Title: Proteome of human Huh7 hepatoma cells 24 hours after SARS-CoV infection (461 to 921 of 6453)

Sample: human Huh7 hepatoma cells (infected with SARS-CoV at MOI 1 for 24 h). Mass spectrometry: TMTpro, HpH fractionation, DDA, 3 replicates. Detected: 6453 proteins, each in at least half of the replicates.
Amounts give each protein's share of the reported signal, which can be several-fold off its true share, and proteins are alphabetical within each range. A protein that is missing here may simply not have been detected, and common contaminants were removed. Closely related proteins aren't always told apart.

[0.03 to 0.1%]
A1CF (APOBEC1 complementation factor); ABCD3 (ATP-binding cassette sub-family D member 3); ABCE1 (ATP-binding cassette sub-family E member 1); ACAA2 (3-ketoacyl-CoA thiolase, mitochondrial); ACAD9 (Complex I assembly factor ACAD9, mitochondrial); ACADVL (Very long-chain specific acyl-CoA dehydrogenase, mitochondrial); ACAT2 (Acetyl-CoA acetyltransferase, cytosolic); ACSS3 (Acyl-CoA synthetase short-chain family member 3, mitochondrial); ADD1 (Alpha-adducin); AFDN (Afadin); AHCYL1 (S-adenosylhomocysteine hydrolase-like protein 1); AHSA1 (Activator of 90 kDa heat shock protein ATPase homolog 1).
AK2 (Adenylate kinase 2, mitochondrial); AK3 (GTP:AMP phosphotransferase AK3, mitochondrial); AK4 (Adenylate kinase 4, mitochondrial); ALYREF (THO complex subunit 4); ANP32B (Acidic leucine-rich nuclear phosphoprotein 32 family member B); ANPEP (Aminopeptidase N); AP1M1 (AP-1 complex subunit mu-1); AP2B1 (AP-2 complex subunit beta); AP2M1 (AP-2 complex subunit mu); APEX1 (DNA repair nuclease/redox regulator APEX1); API5 (Apoptosis inhibitor 5); APMAP (Adipocyte plasma membrane-associated protein).
ARHGDIA (Rho GDP-dissociation inhibitor 1); ARHGEF2 (Rho guanine nucleotide exchange factor 2); ARID3A (AT-rich interactive domain-containing protein 3A); ARPC2 (Actin-related protein 2/3 complex subunit 2); ASNS (Asparagine synthetase [glutamine-hydrolyzing]); ASPH (Aspartyl/asparaginyl beta-hydroxylase); ATP13A1 (Endoplasmic reticulum transmembrane helix translocase); ATP1B1 (Sodium/potassium-transporting ATPase subunit beta-1); ATP2B1 (Plasma membrane calcium-transporting ATPase 1); ATP5F1C (ATP synthase F(1) complex subunit gamma, mitochondrial); ATP5PD (ATP synthase peripheral stalk subunit d, mitochondrial); BCAM (Basal cell adhesion molecule).
BLMH (Bleomycin hydrolase); BZW1 (eIF5-mimic protein 2); CAPRIN1 (Caprin-1); CAPZB (F-actin-capping protein subunit beta); CBX3 (Chromobox protein homolog 3); CBX5 (Chromobox protein homolog 5); CCAR1 (Cell division cycle and apoptosis regulator protein 1); CCDC47 (PAT complex subunit CCDC47); CDC37 (Hsp90 co-chaperone Cdc37); CDC5L (Cell division cycle 5-like protein); CDH17 (Cadherin-17); CEMIP2 (Cell surface hyaluronidase CEMIP2).
CLIC1 (Chloride intracellular channel protein 1); CLINT1 (Clathrin interactor 1); CLPX (ATP-dependent clpX-like chaperone, mitochondrial); CLU (Clusterin); CMPK1 (UMP-CMP kinase); CNN3 (Calponin-3); CNOT1 (CCR4-NOT transcription complex subunit 1); CNP (2',3'-cyclic-nucleotide 3'-phosphodiesterase); CNPY2 (Protein canopy homolog 2); CORO1B (Coronin-1B); COX4I1 (Cytochrome c oxidase subunit 4 isoform 1, mitochondrial); COX5B (Cytochrome c oxidase subunit 5B, mitochondrial).
COX6C (Cytochrome c oxidase subunit 6C); CPSF1 (Cleavage and polyadenylation specificity factor subunit 1); CPT2 (Carnitine O-palmitoyltransferase 2, mitochondrial); CRYZ (Quinone oxidoreductase); CTNNA1 (Catenin alpha-1); CYB5R3 (NADH-cytochrome b5 reductase 3); CYP51A1 (Lanosterol 14-alpha demethylase); DARS2 (Aspartate--tRNA ligase, mitochondrial); DBI (Acyl-CoA-binding protein); DCTN1 (Dynactin subunit 1); DCTN2 (Dynactin subunit 2); DDX1 (ATP-dependent RNA helicase DDX1).
DDX18 (ATP-dependent RNA helicase DDX18); DDX27 (Probable ATP-dependent RNA helicase DDX27); DDX42 (ATP-dependent RNA helicase DDX42); DEK (Protein DEK); DLAT (Dihydrolipoyllysine-residue acetyltransferase component of pyruvate dehydrogenase complex, mitochondrial); DLST (Dihydrolipoyllysine-residue succinyltransferase component of 2-oxoglutarate dehydrogenase complex, mitochondrial); DNAJB1 (DnaJ homolog subfamily B member 1); DNAJB11 (DnaJ homolog subfamily B member 11); DNAJC13 (DnaJ homolog subfamily C member 13); DNAJC8 (DnaJ homolog subfamily C member 8); DOCK7 (Dedicator of cytokinesis protein 7); DPYSL2 (Dihydropyrimidinase-related protein 2).
DYNC1LI1 (Cytoplasmic dynein 1 light intermediate chain 1); ECPAS (Proteasome adapter and scaffold protein ECM29); EEF1D (Elongation factor 1-delta); EHHADH (Peroxisomal bifunctional enzyme); EIF2S1 (Eukaryotic translation initiation factor 2 subunit 1); EIF2S2 (Eukaryotic translation initiation factor 2 subunit 2); EIF2S3 (Eukaryotic translation initiation factor 2 subunit 3); EIF3E (Eukaryotic translation initiation factor 3 subunit E); EIF3G (Eukaryotic translation initiation factor 3 subunit G); EIF3I (Eukaryotic translation initiation factor 3 subunit I); EIF4G2 (Eukaryotic translation initiation factor 4 gamma 2); ELAVL1 (ELAV-like protein 1).
EMC1 (ER membrane protein complex subunit 1); EPHX1 (Epoxide hydrolase 1); ERLIN1 (Erlin-1); ERLIN2 (Erlin-2); ERO1A (ERO1-like protein alpha); ERP44 (Endoplasmic reticulum resident protein 44); ETF1 (Eukaryotic peptide chain release factor subunit 1); EZR (Ezrin); FARSB (Phenylalanine--tRNA ligase beta subunit); FBL (rRNA 2'-O-methyltransferase fibrillarin); FDPS (Farnesyl pyrophosphate synthase); FEN1 (Flap endonuclease 1).
FKBP10 (Peptidyl-prolyl cis-trans isomerase FKBP10); FLNC (Filamin-C); FLOT1 (Flotillin-1); FLOT2 (Flotillin-2); FSCN1 (Fascin); FUBP3 (Far upstream element-binding protein 3); G3BP1 (Ras GTPase-activating protein-binding protein 1); GART (Trifunctional purine biosynthetic protein adenosine-3); GFM1 (Elongation factor G, mitochondrial); GFPT1 (Glutamine--fructose-6-phosphate aminotransferase [isomerizing] 1); GLDC (Glycine dehydrogenase (decarboxylating), mitochondrial); GLG1 (Golgi apparatus protein 1).
GMPS (GMP synthase [glutamine-hydrolyzing]); GSR (Glutathione reductase, mitochondrial); GSTK1 (Glutathione S-transferase kappa 1); GTPBP4 (GTP-binding protein 4); H1-5 (Histone H1.5); H2AZ2 (Histone H2A.V); H3-7 (Histone H3-7); HACD3 (Very-long-chain (3R)-3-hydroxyacyl-CoA dehydratase 3); HADH (Hydroxyacyl-coenzyme A dehydrogenase, mitochondrial); HEATR1 (HEAT repeat-containing protein 1); HEXB (Beta-hexosaminidase subunit beta); HNRNPAB (Heterogeneous nuclear ribonucleoprotein A/B).
HNRNPDL (Heterogeneous nuclear ribonucleoprotein D-like); HNRNPH1 (Heterogeneous nuclear ribonucleoprotein H); HNRNPH3 (Heterogeneous nuclear ribonucleoprotein H3); HNRNPR (Heterogeneous nuclear ribonucleoprotein R); HNRNPUL1 (Heterogeneous nuclear ribonucleoprotein U-like protein 1); HSDL2 (Hydroxysteroid dehydrogenase-like protein 2); HTATIP2 (Protein HTATIP2); ICAM1 (Intercellular adhesion molecule 1); IDH3A (Isocitrate dehydrogenase [NAD] subunit alpha, mitochondrial); IGF2BP2 (Insulin-like growth factor 2 mRNA-binding protein 2); IGF2R (Cation-independent mannose-6-phosphate receptor); ITGA6 (Integrin alpha-6).
KPNA2 (Importin subunit alpha-1); LASP1 (LIM and SH3 domain protein 1); LBR (Delta(14)-sterol reductase LBR); LIG3 (DNA ligase 3); LMAN1 (Protein ERGIC-53); LMAN2 (Vesicular integral-membrane protein VIP36); LTA4H (Leukotriene A-4 hydrolase); MAN1A1 (Mannosyl-oligosaccharide 1,2-alpha-mannosidase IA); MAN2A1 (Alpha-mannosidase 2); MANF (Mesencephalic astrocyte-derived neurotrophic factor); MAPRE1 (Microtubule-associated protein RP/EB family member 1); MARCKSL1 (MARCKS-related protein).
MAT2A (S-adenosylmethionine synthase isoform type-2); MCCC2 (Methylcrotonoyl-CoA carboxylase beta chain, mitochondrial); MDN1 (Midasin); MESD (LRP chaperone MESD); MIA3 (Transport and Golgi organization protein 1 homolog); MPST (3-mercaptopyruvate sulfurtransferase); MTA2 (Metastasis-associated protein MTA2); MTREX (Exosome RNA helicase MTR4); MYBBP1A (Myb-binding protein 1A); MYDGF (Myeloid-derived growth factor); MYH14 (Myosin-14); MYL12B (Myosin regulatory light chain 12B).
MYO6 (Unconventional myosin-VI); N (Nucleoprotein) from Severe acute respiratory syndrome coronavirus; NAA15 (N-alpha-acetyltransferase 15, NatA auxiliary subunit); NARS1 (Asparagine--tRNA ligase, cytoplasmic); NAT10 (RNA cytidine acetyltransferase); NCKAP1 (Nck-associated protein 1); NDUFS1 (NADH-ubiquinone oxidoreductase 75 kDa subunit, mitochondrial); NES (Nestin); NME1 (Nucleoside diphosphate kinase A); NOP56 (Nucleolar protein 56); NUDT21 (Cleavage and polyadenylation specificity factor subunit 5); NUP155 (Nuclear pore complex protein Nup155).
NUP210 (Nuclear pore membrane glycoprotein 210); NUP214 (Nuclear pore complex protein Nup214); NUP98 (Nuclear pore complex protein Nup98-Nup96); OLA1 (Obg-like ATPase 1); OSBP (Oxysterol-binding protein 1); P3H1 (Prolyl 3-hydroxylase 1); PARD3 (Partitioning defective 3 homolog); PBXIP1 (Pre-B-cell leukemia transcription factor-interacting protein 1); PCBP2 (Poly(rC)-binding protein 2); PCK2 (Phosphoenolpyruvate carboxykinase [GTP], mitochondrial); PCNP (PEST proteolytic signal-containing nuclear protein); PCYOX1 (Prenylcysteine oxidase 1).
PDAP1 (28 kDa heat- and acid-stable phosphoprotein); PDCD11 (Protein RRP5 homolog); PDLIM1 (PDZ and LIM domain protein 1); PDLIM5 (PDZ and LIM domain protein 5); PDXDC1 (Pyridoxal-dependent decarboxylase domain-containing protein 1); PDZK1 (Na(+)/H(+) exchange regulatory cofactor NHE-RF3); PFKM (ATP-dependent 6-phosphofructokinase, muscle type); PGRMC1 (Membrane-associated progesterone receptor component 1); PITRM1 (Presequence protease, mitochondrial); PLOD2 (Procollagen-lysine,2-oxoglutarate 5-dioxygenase 2); PLOD3 (Multifunctional procollagen lysine hydroxylase and glycosyltransferase LH3); PNPT1 (Polyribonucleotide nucleotidyltransferase 1, mitochondrial).
POLR2A (DNA-directed RNA polymerase II subunit RPB1); PPA2 (Inorganic pyrophosphatase 2, mitochondrial); PPID (Peptidyl-prolyl cis-trans isomerase D); PPP2R1A (Serine/threonine-protein phosphatase 2A 65 kDa regulatory subunit A alpha isoform); PRDX2 (Peroxiredoxin-2); PRDX5 (Peroxiredoxin-5, mitochondrial); PRKAR2A (cAMP-dependent protein kinase type II-alpha regulatory subunit); PRMT5 (Protein arginine N-methyltransferase 5); PRPF40A (Pre-mRNA-processing factor 40 homolog A); PRRC2C (Protein PRRC2C); PSMA2 (Proteasome subunit alpha type-2); PSMA4 (Proteasome subunit alpha type-4).
PSMA5 (Proteasome subunit alpha type-5); PSMA6 (Proteasome subunit alpha type-6); PSMA7 (Proteasome subunit alpha type-7); PSMB1 (Proteasome subunit beta type-1); PSMB5 (Proteasome subunit beta type-5); PSMB7 (Proteasome subunit beta type-7); PSMC1 (26S proteasome regulatory subunit 4); PSMC2 (26S proteasome regulatory subunit 7); PSMC5 (26S proteasome regulatory subunit 8); PSMC6 (26S proteasome regulatory subunit 10B); PSMD12 (26S proteasome non-ATPase regulatory subunit 12); PSMD13 (26S proteasome non-ATPase regulatory subunit 13).
PSMD3 (26S proteasome non-ATPase regulatory subunit 3); PSMD6 (26S proteasome non-ATPase regulatory subunit 6); PSME1 (Proteasome activator complex subunit 1); PSME2 (Proteasome activator complex subunit 2); PYCR1 (Pyrroline-5-carboxylate reductase 1, mitochondrial); PYGB (Glycogen phosphorylase, brain form); RAB14 (Ras-related protein Rab-14); RAB1A (Ras-related protein Rab-1A); RAB35 (Ras-related protein Rab-35); RAD23B (UV excision repair protein RAD23 homolog B); RANBP1 (Ran-specific GTPase-activating protein); RANGAP1 (Ran GTPase-activating protein 1).
RBM28 (RNA-binding protein 28); RBMX (RNA-binding motif protein, X chromosome); RCC1 (Regulator of chromosome condensation); RDH11 (Retinol dehydrogenase 11); RETSAT (All-trans-retinol 13,14-reductase); RIF1 (Telomere-associated protein RIF1); RPA1 (Replication protein A 70 kDa DNA-binding subunit); RPL11 (Large ribosomal subunit protein uL5); RPL12 (Large ribosomal subunit protein uL11); RPL18A (Large ribosomal subunit protein eL20); RPL19 (Large ribosomal subunit protein eL19); RPL21 (Large ribosomal subunit protein eL21).
RPL23 (Large ribosomal subunit protein uL14); RPL27 (Large ribosomal subunit protein eL27); RPL35A (Large ribosomal subunit protein eL33); RPL4 (Large ribosomal subunit protein uL4); RPL9 (Large ribosomal subunit protein uL6); RPS27 (Small ribosomal subunit protein eS27); RPS5 (Small ribosomal subunit protein uS7); RPS6 (Small ribosomal subunit protein eS6); RPS8 (Small ribosomal subunit protein eS8); RRP12 (RRP12-like protein); RSL1D1 (Ribosomal L1 domain-containing protein 1); RTCB (RNA-splicing ligase RtcB homolog).
RUVBL1 (RuvB-like 1); SAP18 (Histone deacetylase complex subunit SAP18); SART3 (Spliceosome associated factor 3, U4/U6 recycling protein); SBDS (Ribosome maturation protein SBDS); SDF4 (45 kDa calcium-binding protein); SDHB (Succinate dehydrogenase [ubiquinone] iron-sulfur subunit, mitochondrial); SEC23A (Protein transport protein Sec23A); SEC63 (Translocation protein SEC63 homolog); SEPTIN7 (Septin-7); SERPINB1 (Leukocyte elastase inhibitor); SF3A3 (Splicing factor 3A subunit 3); SFXN1 (Sideroflexin-1).
SMARCA1 (SWI/SNF-related matrix-associated actin-dependent regulator of chromatin subfamily A member 1); SMARCA4 (SWI/SNF-related matrix-associated actin-dependent regulator of chromatin subfamily A member 4); SMARCA5 (SWI/SNF-related matrix-associated actin-dependent regulator of chromatin subfamily A member 5); SMC4 (Structural maintenance of chromosomes protein 4); SNRNP70 (U1 small nuclear ribonucleoprotein 70 kDa); SNRPA1 (U2 small nuclear ribonucleoprotein A'); SNTB1 (Beta-1-syntrophin); SNX2 (Sorting nexin-2); SOD1 (Superoxide dismutase [Cu-Zn]); SRP68 (Signal recognition particle subunit SRP68); SRRT (Serrate RNA effector molecule homolog); SRSF6 (Serine/arginine-rich splicing factor 6).
SRSF7 (Serine/arginine-rich splicing factor 7); SRSF9 (Serine/arginine-rich splicing factor 9); SSBP1 (Single-stranded DNA-binding protein, mitochondrial); SSRP1 (FACT complex subunit SSRP1); ST6GAL1 (Beta-galactoside alpha-2,6-sialyltransferase 1); STAU1 (Double-stranded RNA-binding protein Staufen homolog 1); STOM (Stomatin); STOML2 (Stomatin-like protein 2, mitochondrial); STT3A (Dolichyl-diphosphooligosaccharide--protein glycosyltransferase subunit STT3A); SUB1 (Activated RNA polymerase II transcriptional coactivator p15); SUCLA2 (Succinate--CoA ligase [ADP-forming] subunit beta, mitochondrial); SUCLG2 (Succinate--CoA ligase [GDP-forming] subunit beta, mitochondrial).
SUGP2 (SURP and G-patch domain-containing protein 2); SUPT5H (Transcription elongation factor SPT5); SYAP1 (Synapse-associated protein 1); TARS1 (Threonine--tRNA ligase 1, cytoplasmic); TBRG4 (FAST kinase domain-containing protein 4); TCERG1 (Transcription elongation regulator 1); TFAM (Transcription factor A, mitochondrial); TIMM44 (Mitochondrial import inner membrane translocase subunit TIM44); TMED10 (Transmembrane emp24 domain-containing protein 10); TMEM43 (Transmembrane protein 43); TPM4 (Tropomyosin alpha-4 chain); TUBB (Tubulin beta chain).
TXLNA (Alpha-taxilin); TXN (Thioredoxin); UBA2 (SUMO-activating enzyme subunit 2); UBAP2L (Ubiquitin-associated protein 2-like); UBR4 (E3 ubiquitin-protein ligase UBR4); UBTF (Nucleolar transcription factor 1); UFL1 (E3 UFM1-protein ligase 1); UGP2 (UTP--glucose-1-phosphate uridylyltransferase); UMPS (Uridine 5'-monophosphate synthase); UQCRC1 (Cytochrome b-c1 complex subunit 1, mitochondrial); USP14 (Ubiquitin carboxyl-terminal hydrolase 14); USP5 (Ubiquitin carboxyl-terminal hydrolase 5).
USP7 (Ubiquitin carboxyl-terminal hydrolase 7); VASP (Vasodilator-stimulated phosphoprotein); VIM (Vimentin); YLPM1 (YLP motif-containing protein 1); YWHAQ (14-3-3 protein theta); ZMPSTE24 (CAAX prenyl protease 1 homolog); ZNF638 (Zinc finger protein 638).

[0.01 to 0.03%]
AASS (Alpha-aminoadipic semialdehyde synthase, mitochondrial); ABCF1 (ATP-binding cassette sub-family F member 1); ACBD3 (Golgi resident protein GCP60); ACTR2 (Actin-related protein 2); AIMP1 (Aminoacyl tRNA synthase complex-interacting multifunctional protein 1); ALCAM (CD166 antigen); ALDH3A2 (Aldehyde dehydrogenase family 3 member A2); AP1B1 (AP-1 complex subunit beta-1); AP1G1 (AP-1 complex subunit gamma-1); ARPC1B (Actin-related protein 2/3 complex subunit 1B); ATP1B3 (Sodium/potassium-transporting ATPase subunit beta-3); ATP5PB (ATP synthase peripheral stalk subunit b, mitochondrial); ATP6V1A (V-type proton ATPase catalytic subunit A); BAG6 (Large proline-rich protein BAG6); C1QBP (Complement component 1 Q subcomponent-binding protein, mitochondrial); C21orf33 (Glutamine amidotransferase-like class 1 domain-containing protein 3B, mitochondrial); CCDC86 (Coiled-coil domain-containing protein 86); CERS2 (Ceramide synthase 2); CHCHD3 (MICOS complex subunit MIC19); CLUH (Clustered mitochondria protein homolog); COLGALT1 (Procollagen galactosyltransferase 1); COPS4 (COP9 signalosome complex subunit 4); COTL1 (Coactosin-like protein); CSNK2A1 (Casein kinase II subunit alpha); CYB5R1 (NADH-cytochrome b5 reductase 1); DDX23 (Probable ATP-dependent RNA helicase DDX23).
DECR1 (2,4-dienoyl-CoA reductase [(3E)-enoyl-CoA-producing], mitochondrial); DNAJA2 (DnaJ homolog subfamily A member 2); DNAJC3 (DnaJ homolog subfamily C member 3); DNAJC7 (DnaJ homolog subfamily C member 7); DNMT1 (DNA (cytosine-5)-methyltransferase 1); DTYMK (Thymidylate kinase); ECI1 (Enoyl-CoA delta isomerase 1, mitochondrial); EDF1 (Endothelial differentiation-related factor 1); EIF3D (Eukaryotic translation initiation factor 3 subunit D); EPPK1 (Epiplakin); ERAP1 (Endoplasmic reticulum aminopeptidase 1); ERMP1 (Endoplasmic reticulum metallopeptidase 1); FAM151A (Protein FAM151A); FKBP3 (Peptidyl-prolyl cis-trans isomerase FKBP3); FXR1 (RNA-binding protein FXR1); G6PD (Glucose-6-phosphate 1-dehydrogenase); GALNT2 (Polypeptide N-acetylgalactosaminyltransferase 2); GBF1 (Golgi-specific brefeldin A-resistance guanine nucleotide exchange factor 1); GK (Glycerol kinase); GLRX3 (Glutaredoxin-3); GOLGA2 (Golgin subfamily A member 2); GPD2 (Glycerol-3-phosphate dehydrogenase, mitochondrial); GSS (Glutathione synthetase); HARS1 (Histidine--tRNA ligase, cytoplasmic); HK2 (Hexokinase-2); HMGA2 (High mobility group protein HMGI-C).
HNRNPF (Heterogeneous nuclear ribonucleoprotein F); HSD17B10 (3-hydroxyacyl-CoA dehydrogenase type-2); HSD17B2 (17-beta-hydroxysteroid dehydrogenase type 2); IGF2BP3 (Insulin-like growth factor 2 mRNA-binding protein 3); IPO5 (Importin-5); ITGAV (Integrin alpha-V); LIMA1 (LIM domain and actin-binding protein 1); MAOA (Amine oxidase [flavin-containing] A); MAOB (Amine oxidase [flavin-containing] B); MAPK1 (Mitogen-activated protein kinase 1); MLEC (Malectin); MRPL11 (Large ribosomal subunit protein uL11m); MTHFD1L (Monofunctional C1-tetrahydrofolate synthase, mitochondrial); MYL6 (Myosin light polypeptide 6); NADK2 (NAD kinase 2, mitochondrial); NCLN (BOS complex subunit NCLN); NOP2 (28S rRNA (cytosine(4447)-C(5))-methyltransferase); NSDHL (Sterol-4-alpha-carboxylate 3-dehydrogenase, decarboxylating); NUP133 (Nuclear pore complex protein Nup133); PAK2 (Serine/threonine-protein kinase PAK 2); PALS2 (Protein PALS2); PCMT1 (Protein-L-isoaspartate(D-aspartate) O-methyltransferase); PDIA5 (Protein disulfide-isomerase A5); PDS5A (Sister chromatid cohesion protein PDS5 homolog A); PDS5B (Sister chromatid cohesion protein PDS5 homolog B); PECR (Peroxisomal trans-2-enoyl-CoA reductase).
PGAM5 (Serine/threonine-protein phosphatase PGAM5, mitochondrial); PGRMC2 (Membrane-associated progesterone receptor component 2); PLRG1 (Pleiotropic regulator 1); PMPCA (Mitochondrial-processing peptidase subunit alpha); PRRC2A (Protein PRRC2A); PSIP1 (PC4 and SFRS1-interacting protein); PSMD14 (26S proteasome non-ATPase regulatory subunit 14); PSPC1 (Paraspeckle component 1); RAB3GAP1 (Rab3 GTPase-activating protein catalytic subunit); RAD50 (DNA repair protein RAD50); RBM10 (RNA-binding protein 10); RECQL (ATP-dependent DNA helicase Q1); RPL31 (Large ribosomal subunit protein eL31); RPL35 (Large ribosomal subunit protein uL29); RPL38 (Large ribosomal subunit protein eL38); RPS12 (Small ribosomal subunit protein eS12); RPS15A (Small ribosomal subunit protein uS8); RPS20 (Small ribosomal subunit protein uS10); RPS21 (Small ribosomal subunit protein eS21); RRM1 (Ribonucleoside-diphosphate reductase large subunit); RTN4 (Reticulon-4); SAFB2 (Scaffold attachment factor B2); SARS1 (Serine--tRNA ligase, cytoplasmic); SCARB1 (Scavenger receptor class B member 1); SCARB2 (Lysosome membrane protein 2); SCRIB (Protein scribble homolog).
SEC62 (Translocation protein SEC62); SGPL1 (Sphingosine-1-phosphate lyase 1); SLC16A3 (Monocarboxylate transporter 4); SLC25A1 (Tricarboxylate transport protein, mitochondrial); SLC25A20 (Mitochondrial carnitine/acylcarnitine carrier protein); SLC25A5 (ADP/ATP translocase 2); SMARCC2 (SWI/SNF complex subunit SMARCC2); SNRNP40 (U5 small nuclear ribonucleoprotein 40 kDa protein); SNRPD2 (Small nuclear ribonucleoprotein Sm D2); SNX5 (Sorting nexin-5); SRPRA (Signal recognition particle receptor subunit alpha); SRPRB (Signal recognition particle receptor subunit beta); SSR4 (Translocon-associated protein subunit delta); STRBP (Spermatid perinuclear RNA-binding protein); SUCLG1 (Succinate--CoA ligase [ADP/GDP-forming] subunit alpha, mitochondrial); TAGLN2 (Transgelin-2); TGM2 (Protein-glutamine gamma-glutamyltransferase 2); TMEM214 (Transmembrane protein 214); TMX2 (Thioredoxin-related transmembrane protein 2); U2AF2 (Splicing factor U2AF 65 kDa subunit); UQCRB (Cytochrome b-c1 complex subunit 7); UTP20 (Small subunit processome component 20 homolog); WFS1 (Wolframin); YME1L1 (ATP-dependent zinc metalloprotease YME1L1); ZC3H18 (Zinc finger CCCH domain-containing protein 18); ZC3HAV1 (Zinc finger CCCH-type antiviral protein 1).